# Myosin light chain 1, skeletal muscle isoform (MYL1), Gallus gallus

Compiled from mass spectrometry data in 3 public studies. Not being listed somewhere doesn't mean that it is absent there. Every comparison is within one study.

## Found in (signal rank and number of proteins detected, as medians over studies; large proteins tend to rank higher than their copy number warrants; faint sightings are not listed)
- breast muscle [#13 of 400 (1 study)]
- DT40 cells [#1800 of 6100 (1 study)]
- brain [#2800 of 6300 (1 study)]